## TWF1 – Twinfilin actin binding protein 1, Sus scrofa [F1SGZ8]

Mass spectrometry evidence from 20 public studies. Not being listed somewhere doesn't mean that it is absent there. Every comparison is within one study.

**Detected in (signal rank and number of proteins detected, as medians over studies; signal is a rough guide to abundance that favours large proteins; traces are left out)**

  pituitary gland | #460 of 6400 (1 study)
  stomach fundus | #360 of 2400 (1 study)
  IPEC-J2 cells | #360 of 2000 (1 study)
  oocytes | #340 of 1700 (1 study)
  kidney | #470 of 3300 (1 study)
  pancreatic ductal organoids | #900 of 8300 (1 study)
  artery | #480 of 2100 (1 study)
  jejunum | #640 of 3500 (1 study)
  IPEC-J2 cells (Sus scrofa with Salmonella enterica) | #500 of 2100 (1 study)
  endometrium | #820 of 5100 (1 study)
  distal colon | #800 of 3200 (1 study)
  pancreas | #1200 of 6500 (2 studies, 990 to 1400)
  ileum | #860 of 3300 (1 study)
  duodenum | #980 of 3500 (1 study)
  liver | #1400 of 5600 (1 study)
  jejunum | #730 of 1300 (1 study)
  stomach pylorus | #1100 of 3000 (1 study)
  lung | #1500 of 4600 (1 study)
  proximal colon | #1400 of 3500 (1 study)
  jejunum (Sus scrofa domesticus with Porcine epidemic diarrhea virus) | #820 of 1300 (1 study)
  lung lower lobe | #1300 of 3200 (1 study)
  breast | #1100 of 2200 (1 study)
  lung upper lobe | #1400 of 2900 (1 study)
  granulosa cells | #1700 of 4300 (1 study)
  caudate nucleus | #2000 of 5100 (1 study)
  cerebral cortex | #2100 of 4600 (1 study)
  anterior pituitary cells | #2600 of 6400 (1 study)
  cecum | #2300 of 3500 (1 study)
  right atrium | #2800 of 5200 (1 study)
  left atrium | #3000 of 5200 (1 study)
  right ventricle | #3200 of 5000 (1 study)
  left ventricle | #3200 of 5000 (1 study)

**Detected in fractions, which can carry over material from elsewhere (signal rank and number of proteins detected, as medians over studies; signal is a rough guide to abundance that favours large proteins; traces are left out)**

  artery, decellularized extracellular matrix | #210 of 2400 (1 study)
  seminal plasma, extracellular vesicles | #450 of 1800 (1 study)

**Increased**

  skeletal muscle (tibialis cranialis) of 3.5-month-old pigs; Duchenne muscular dystrophy model (DMD exon 52 deletion) vs wild type: 1.9× (n=3)